I79_001267 (Calcium-binding mitochondrial carrier protein Aralar1) in Cricetulus griseus [G3GUB3]

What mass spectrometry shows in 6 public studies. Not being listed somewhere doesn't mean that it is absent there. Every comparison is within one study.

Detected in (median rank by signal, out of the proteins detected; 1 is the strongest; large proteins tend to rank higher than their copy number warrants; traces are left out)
• CHO-K1GS cells; #380 of 4700 (1 study)
• CHO-K1 cells; #600 of 4400 (3 studies, 350 to 730)
• V79 cells; #470 of 2200 (1 study)

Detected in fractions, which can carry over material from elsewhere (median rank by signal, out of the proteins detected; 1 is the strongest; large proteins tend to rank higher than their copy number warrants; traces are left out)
• CHO cells, subcellular fractions pooled; #1100 of 4600 (1 study)

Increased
• late death phase vs logarithmic phase, in CHO-K1 suspension cells from bioreactor cultures: 7.7-fold (n=2)